## Arabidopsis thaliana CLH2 – Chlorophyllase-2 [Q9M7I7]

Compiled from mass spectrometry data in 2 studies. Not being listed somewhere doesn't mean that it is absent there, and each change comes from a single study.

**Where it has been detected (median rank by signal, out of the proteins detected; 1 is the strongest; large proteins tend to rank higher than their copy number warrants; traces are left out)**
- seed | rank 2500 of 7800 (1 study)

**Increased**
- Cvi-0 vs Col-0, imbibed seeds, monosomal fraction [seeds of Arabidopsis thaliana accession Cvi-0 vs seeds of Arabidopsis thaliana accession Col-0]: 2.9x (n=3)
- Cvi-0 vs Col-0, imbibed seeds, polysomal fraction [seeds of Arabidopsis thaliana accession Cvi-0 vs seeds of Arabidopsis thaliana accession Col-0]: 3.7x (n=3)

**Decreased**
- imbibed (48 h) vs freshly harvested seeds, polysomal fraction [seeds of Arabidopsis thaliana accession Col-0]: 3.9x (n=3)
- imbibed (48 h) vs after-ripened seeds, monosomal fraction [seeds of Arabidopsis thaliana accession Cvi-0]: 1.9x (n=3)